proline--tRNA ligase (MOQ_004963) in Trypanosoma cruzi

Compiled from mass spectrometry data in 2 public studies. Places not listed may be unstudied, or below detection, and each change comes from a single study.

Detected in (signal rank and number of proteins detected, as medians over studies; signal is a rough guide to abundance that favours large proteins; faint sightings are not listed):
• cultured cells [no. 1600 of 3200 (1 study)]
• cultured cells [no. 1300 of 1900 (1 study)]
• cultured cells (Trypanosoma cruzi with Rattus norvegicus) [no. 1900 of 3100 (1 study)]

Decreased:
• metacyclic trypomastigotes vs epimastigotes, in Trypanosoma cruzi Sylvio X10 metacyclic trypomastigotes purified from culture vs Trypanosoma cruzi Sylvio X10 epimastigotes from axenic culture: 1.5× (n=4)
• cell-derived trypomastigotes vs epimastigotes, in Trypanosoma cruzi Sylvio X10 cell culture-derived trypomastigotes from infected H9-C2 cardiomyocyte cultures vs Trypanosoma cruzi Sylvio X10 epimastigotes from axenic culture: 1.5× (n=4)